**Sult2b1 Sulfotransferase 2B1, Rattus norvegicus**

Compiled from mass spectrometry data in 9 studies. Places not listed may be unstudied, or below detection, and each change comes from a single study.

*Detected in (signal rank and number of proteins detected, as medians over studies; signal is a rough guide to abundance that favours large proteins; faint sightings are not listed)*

urine | #1200 of 1900 (1 study)
cultured neuronal cells | #2600 of 6300 (1 study)
kidney | #3200 of 7600 (2 studies, 2100 to 4400)
neurointermediate lobe of pituitary | #3700 of 7400 (2 studies, 3100 to 4300)
submandibular gland | #3100 of 4700 (1 study)
INS-1E cells | #6300 of 10000 (1 study)

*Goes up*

NHE6 knockout vs wild type [hippocampus of 8.5-month-old male rats]: 1.3x (n=7)

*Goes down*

ATG5 knockout vs wild type [rat PC12 cells (total cell lysate)]: quantified only in Wild type (n=3)

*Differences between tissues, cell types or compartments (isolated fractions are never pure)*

cytoplasm vs total lysate [Rattus norvegicus INS-1E cells]: 2.1x higher (n=3)